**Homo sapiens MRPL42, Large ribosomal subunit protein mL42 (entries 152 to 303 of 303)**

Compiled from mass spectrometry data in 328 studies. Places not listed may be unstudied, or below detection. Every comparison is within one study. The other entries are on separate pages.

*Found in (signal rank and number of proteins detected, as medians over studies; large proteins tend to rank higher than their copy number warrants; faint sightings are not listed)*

- SK-N-BE(2) cells: rank 3600 of 5600 (1 study)
- LX-2 cells: rank 4100 of 7300 (2 studies, 4000 to 4200)
- LS174T cells: rank 3700 of 6000 (1 study)
- PL-21 cells: rank 3700 of 5700 (1 study)
- MDA-MB-468 cells: rank 5000 of 11000 (1 study)
- astrocytes (Homo sapiens with Severe acute respiratory syndrome coronavirus 2): rank 3600 of 5600 (1 study)
- Ishikawa cells: rank 4000 of 6800 (1 study)
- BLM cells: rank 4300 of 7700 (1 study)
- MFM223 and MDA-MB-231 cells: rank 4100 of 6900 (1 study)
- Merkel cell carcinoma xenograft tumor (Homo sapiens with Mus musculus): rank 5100 of 11000 (1 study)
- HaCaT cells (Homo sapiens with Human alphaherpesvirus 1): rank 3800 of 5800 (1 study)
- LS1034 cells: rank 4400 of 7900 (1 study)
- SW620 cells: rank 4100 of 6800 (3 studies, 2800 to 5100)
- pancreatic cancer cells: rank 4200 of 7000 (2 studies, 3600 to 4800)
- neural progenitor cells: rank 4300 of 7500 (2 studies, 3800 to 4900)
- induced hepatocytes: rank 3800 of 5900 (1 study)
- GP2d cells: rank 4000 of 6200 (1 study)
- H1299 cells: rank 4400 of 7500 (2 studies, 3400 to 5300)
- Panc-1 cells: rank 4100 of 6600 (5 studies, 3200 to 5100)
- SW480 cells: rank 4500 of 7900 (3 studies, 1900 to 5300)
- A549 cells (Homo sapiens with Influenza A virus): rank 4800 of 8800 (2 studies, 4600 to 4900)
- SK-MEL-147 cells: rank 4500 of 8000 (1 study)
- SaOS-2 cells: rank 4300 of 7000 (1 study)
- MOLM-13 cells: rank 3900 of 5800 (1 study)
- MCF10A cells: rank 4400 of 7300 (4 studies, 2500 to 6300)
- cervical squamous cell carcinoma cells: rank 4100 of 6300 (1 study)
- WM239A cells: rank 4400 of 7200 (1 study)
- prostate cancer cells: rank 4700 of 8400 (2 studies, 4100 to 5400)
- A431 cells: rank 4600 of 7900 (3 studies, 2700 to 5600)
- astrocytes: rank 3900 of 5600 (1 study)
- heart left ventricle: rank 4300 of 6800 (2 studies, 3700 to 4900)
- NCI-H2030 cells: rank 4100 of 6200 (1 study)
- SK-N-BE(2) cells (Homo sapiens with Human alphaherpesvirus 3): rank 3900 of 5600 (1 study)
- HEL92.1.7 cells: rank 4000 of 5800 (1 study)
- kidney tubulointerstitium: rank 4400 of 6800 (1 study)
- SU.86.86 cells: rank 4700 of 7900 (1 study)
- NCI-H929 cells: rank 4900 of 8500 (1 study)
- lymphoma cell lines: rank 5100 of 9100 (1 study)
- MIA PaCa-2 cells: rank 4200 of 6100 (5 studies, 2300 to 5800)
- mesenchymal stem cells: rank 4500 of 7200 (2 studies, 4000 to 5100)
- TT cells: rank 4800 of 8100 (1 study)
- ovarian clear cell carcinoma cells: rank 4200 of 6100 (1 study)
- CD34+ hematopoietic stem/progenitor cells: rank 4500 of 7000 (1 study)
- MEG-01 cells: rank 4600 of 7400 (1 study)
- KM12SM cells: rank 4400 of 6700 (1 study)
- EA.hy926 cells: rank 4800 of 7900 (2 studies, 4400 to 5200)
- OCI-Ly1 cells: rank 4900 of 7900 (1 study)
- HAP1 cells: rank 4700 of 7400 (4 studies, 2600 to 5800)
- SW1463 cells: rank 5100 of 8600 (1 study)
- iPSC-derived macrophages: rank 5300 of 9100 (1 study)
- HMy2.C1R cells: rank 4900 of 7700 (1 study)
- T47D cells: rank 4600 of 6900 (1 study)
- SK-MEL-2 cells: rank 5000 of 8000 (1 study)
- pericytes: rank 4500 of 6500 (1 study)
- jejunal enteroids: rank 4700 of 6700 (1 study)
- iPSC-derived astrocytes (Homo sapiens with JC polyomavirus): rank 5000 of 7600 (1 study)
- HT-29 cells: rank 5200 of 8300 (4 studies, 1800 to 6300)
- BT-549 cells: rank 4800 of 7000 (1 study)
- JJN-3 cells: rank 5300 of 8400 (1 study)
- MEL202 R625G-DEG cells: rank 5200 of 7900 (1 study)
- hTERT RPE-1 cells: rank 5000 of 7100 (1 study)
- HT-1080 cells: rank 5300 of 8200 (3 studies, 3200 to 6200)
- KBM-7 cells: rank 5100 of 7500 (1 study)
- DLD-1 cells: rank 5200 of 7800 (2 studies, 4200 to 6200)
- Jurkat cells: rank 5100 of 7500 (3 studies, 3800 to 5700)
- SK-MEL-28 cells: rank 6200 of 11000 (1 study)
- LPS141 cells: rank 5400 of 8200 (1 study)
- NCI-H660 cells: rank 5800 of 9500 (1 study)
- colon organoids: rank 5200 of 7500 (1 study)
- BT-20 cells: rank 5400 of 8100 (1 study)
- SNU-C5 cells: rank 5500 of 8000 (1 study)
- RC-K8 cells: rank 5400 of 7800 (1 study)
- SNU-C5 cells (Homo sapiens with Escherichia coli): rank 5900 of 9100 (1 study)
- IMR-90 cells: rank 5800 of 8500 (1 study)
- kidney tubular epithelial cells: rank 6100 of 9200 (1 study)
- embryoid bodies: rank 6200 of 9500 (1 study)
- 1321N1 cells: rank 7300 of 11000 (1 study)

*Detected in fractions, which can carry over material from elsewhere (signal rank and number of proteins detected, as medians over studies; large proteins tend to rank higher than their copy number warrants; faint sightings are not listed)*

- HEK293F cells, sucrose cushion pellet: rank 230 of 2000 (1 study)
- mammary epithelial cells, ribosomes: rank 160 of 880 (1 study)
- HEK293T cells, mitoribosomes: rank 130 of 580 (1 study)
- HEK293T cells, mitochondria: rank 400 of 2700 (2 studies, 360 to 440)
- HEK293 cells, mitochondria: rank 710 of 3400 (1 study)
- HAP1 cells, mitochondria: rank 640 of 2700 (1 study)
- HCT116 cells, mitochondria: rank 640 of 2700 (1 study)
- U2OS cells, mitochondria-enriched membranes: rank 950 of 3900 (1 study)
- SK-N-AS cells, plasma membrane: rank 1200 of 4400 (1 study)

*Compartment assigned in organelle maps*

- mitochondrion: U2OS cells, Flp-In 293 cells, MRC-5 cells, HFFF2 cells, fibroblasts, liver, HEK293 cells, SGBS adipocytes, iNeurons, iPSC-CMs

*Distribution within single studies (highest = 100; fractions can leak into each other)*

- HL-60 cells 100, PLB-985 cells 49, ME-1 cells 48, SD-1 cells 45, down to HEL92.1.7 cells 17
- KYSE-270 cells 100, TT cells 47, SU.86.86 cells 45, COR-L24 cells 23
- HepG2 cells 100, HuH-1 cells 84, HuH-6 cells 69, PLC/PRF/5 cells 58, down to HLE cells 23
- SW1990 cells 100, AsPC-1 cells 99, PANC-1 cells 95, MIA PaCa-2 cells 75, down to Panc 10.05 cells 33
- HepG2 cells 100, HuH-1 cells 85, Huh-6 cells 70, PLC/PRF/5 cells 58, down to PH5CH-LTm cells 9

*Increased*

- gemcitabine (20 nM, 24 h) vs untreated — human A375 melanoma cells — 2.1-fold (n=3)
- vemurafenib (24 h) vs untreated — human A375 melanoma cells — 1.6-fold (n=3)
- HIV-1 and SARS-CoV-2 co-infection vs mock — primary human brain astrocytes cultured from healthy cortical tissue — 1.5-fold (n=3)
- chronic heat stress 39 °C for 1 day vs 37 °C, Hsp90α knockout — human HEK293T cells — 1.8-fold (n=3)
- Torin2 (24 h) vs DMSO — human HMC3 microglial cells — 1.7-fold (n=3)
- hepatocellular carcinoma tumor vs adjacent non-tumor tissue — liver tissue from patients with hepatocellular carcinoma — 1.7-fold (n=124)
- E14 (1 µM, 18 h) vs DMSO — human MM.1S multiple myeloma cells — 1.7-fold (n=4)
- retinoic acid in 10% FBS for 6 days vs undifferentiated — human SH-SY5Y neuroblastoma cells — 1.6-fold (n=3)
- differentiation for 10 days vs undifferentiated, wild type — human SH-SY5Y neuroblastoma cells — 1.6-fold (n=3)

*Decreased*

- LPS (24 h) vs untreated — differentiated polarized monolayers of human ARPE-19 cells — 2.1-fold (n=3)
- IMT1 (48 h) vs untreated — cultured human cancer cells — 1.5-fold (n=5)
- IMT1 (96 h) vs untreated — cultured human cancer cells — 2.4-fold (n=5)
- embryoid bodies vs iPSCs — embryoid bodies differentiated from human hi12 iPSCs vs human hi12 induced pluripotent stem cells — 1.9-fold (n=3)
- GTPBP8 knockout vs wild type — mitochondria isolated from human HEK293 cells — 1.6-fold (n=3)
- COX6B1 knockout vs wild type — human HEK293 cells — 2.1-fold (n=3)
- ATP5F1B knockout vs wild type — human HEK293 cells — 2-fold (n=3)
- MG132 vs DMSO in complete medium — human HEK293T cells — 1.9-fold (n=4)
- MLN4924 vs DMSO in complete medium — human HEK293T cells — 1.8-fold (n=4)
- MG132 vs DMSO in cysteine-free medium — human HEK293T cells — 2.2-fold (n=4)
- hydrogen peroxide (2 h, lysed 24 h later) vs untreated — proliferative early-passage human IMR90 lung fibroblasts — 1.7-fold (n=3)
- day 2 vs day 0 of neuronal differentiation — H9 human embryonic stem cells differentiating into induced neurons by NGN2 induction — 1.3-fold (n=2)
- day 6 vs day 0 of neuronal differentiation — H9 human embryonic stem cells differentiating into induced neurons by NGN2 induction — 1.3-fold (n=2)
- day 8 vs day 0 of neuronal differentiation — H9 human embryonic stem cells differentiating into induced neurons by NGN2 induction — 1.4-fold (n=2)
- day 10 vs day 0 of neuronal differentiation — H9 human embryonic stem cells differentiating into induced neurons by NGN2 induction — 1.5-fold (n=2)
- day 12 vs day 0 of neuronal differentiation — H9 human embryonic stem cells differentiating into induced neurons by NGN2 induction — 1.6-fold (n=2)
- day 14 of neuronal induction vs undifferentiated iPSCs — human iPSC-derived cells carrying doxycycline-inducible NGN2, cultured feeder-free — 1.6-fold (n=3)
- day 60 vs day 5 of maturation, cTnC D65A mutant — human iPSC-derived cardiomyocytes — 7.1-fold (n=3)
- day 17 of differentiation vs day 0 — human induced pluripotent stem cells differentiated into keratinocytes in culture — 1.7-fold (n=5)
- day 14 of neuronal differentiation vs undifferentiated iPSCs — human KOLF2.1J iPSCs differentiated into neurons in culture — 1.9-fold (n=5)
- day 21 of neuronal differentiation vs undifferentiated iPSCs — human KOLF2.1J iPSCs differentiated into neurons in culture — 1.9-fold (n=5)
- day 28 of neuronal differentiation vs undifferentiated iPSCs — human KOLF2.1J iPSCs differentiated into neurons in culture — 3.3-fold (n=5)
- day 7 of differentiation vs day 0 iPSCs — human Ff-I01 iPSCs differentiated into hepatocyte-like cells in 2D culture — 1.4-fold (n=3)
- day 9 of differentiation vs day 0 iPSCs — human Ff-I01 iPSCs differentiated into hepatocyte-like cells in 2D culture — 1.5-fold (n=3)
- day 11 of differentiation vs day 0 iPSCs — human Ff-I01 iPSCs differentiated into hepatocyte-like cells in 2D culture — 1.4-fold (n=3)
- MYLIP knockdown vs non-targeting control — lysosomes isolated by Lyso-IP from human K562 CRISPRi cells (total lysosomal extract) — 1.6-fold (n=3)
- TGF-β1 (10 days) vs untreated — human MCF10A cells — 1.4-fold (n=2)
- long-term estrogen-deprived (LTED) cells in their own estrogen-free medium vs parental cells in normal medium — human MCF7 breast cancer cells — 1.7-fold (n=3)
- long-term estrogen deprivation vs parental regular medium — human MCF7 breast cancer cells — 2.1-fold (n=3)
- radioresistant vs parental (radiosensitive) — human MDA-MB-231 triple-negative breast cancer cells — 1.7-fold (n=3)
- compound T (48 h) vs DMSO — human PC3 cells — 1.9-fold (n=3)
- day 8 vs day 0 of neuronal induction, 2D culture — human ReNcell neural stem cells differentiated into neurons — 1.6-fold (n=2)
- day 18 vs day 0 of neuronal induction, 2D culture — human ReNcell neural stem cells differentiated into neurons — 1.8-fold (n=2)
- day 8 vs day 0 of neuronal induction, 3D culture — human ReNcell neural stem cells differentiated into neurons — 1.8-fold (n=2)
- day 18 vs day 0 of neuronal induction, 3D culture — human ReNcell neural stem cells differentiated into neurons — 1.7-fold (n=2)
- 12 h after enzymatic dissociation vs undissociated monolayer — human induced pluripotent stem cell-derived retinal pigment epithelium monolayers — 4.1-fold (n=3)
- 48 h after enzymatic dissociation vs undissociated monolayer — human induced pluripotent stem cell-derived retinal pigment epithelium monolayers — 3.2-fold (n=3)
- 10 µM TBBPA vs DMSO (8 days) — in vitro differentiated human SGBS adipocytes — 4.4-fold (n=4)
- lytic reactivation vs latent, both UV-crosslinked — XRNAX interphase extracts from KSHV-infected human TREx-BCBL1-RTA cells — 5.1-fold (n=2)
- 1 nM R1881 for 28 h vs DMSO — human VCaP prostate cancer cells after 2 days in hormone-deprived medium — 2.5-fold (n=3)
- aging vs control — human WI-38 fibroblast cells — 1.6-fold

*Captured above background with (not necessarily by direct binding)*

- EYA4-APEX vs cytosolic APEX — APEX proximity-labelling streptavidin pull-downs from human HEK293 cells expressing mu-opioid receptor — 9.4-fold (n=3)
- anti-SSBP1 antibody vs control IgG — antibody-guided proximity-labeling pull-downs from human HEK293T cells — quantified only in SSBP1 antibody (n=3)
- anti-TOMM20 antibody vs control IgG — antibody-guided proximity-labeling pull-downs from human HEK293T cells — 9.5-fold (n=3)
- NDUFAB1-FLAG pull-down vs wild-type control pull-down — anti-FLAG pull-downs from human HEK293T cells — 3.7-fold (n=3)
- H1.2 pull-down vs empty beads — Strep-Tactin pull-downs from human HEK293T cell lysate — 47-fold (n=3)
- H1.2 pull-down vs beads only — Strep-tag pull-downs from human HEK293T cell lysate with recombinant H1.2 bait vs Strep-tag pull-downs from human HEK293T cell lysate with no bait protein — 29-fold (n=3)
- HOTAIR probe pull-down vs LacZ probe pull-down — ChIRP pull-downs with HOTAIR probes from UV-crosslinked human MCF7 cells vs ChIRP pull-downs with LacZ control probes from UV-crosslinked human MCF7 cells — quantified only in HOTAIR (n=3)

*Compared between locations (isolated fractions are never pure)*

- membrane/organelle fraction vs cytosol, resting cells — Homo sapiens CD4+ T cells — 5.6-fold higher (n=3)
- HepG2 cells vs PH5CH hepatocytes — Homo sapiens — 2.1-fold higher (n=3)
- MoVes vs small EVs — extracellular vesicles from human MDA-MB-231 breast cancer cells — 30-fold higher (n=3)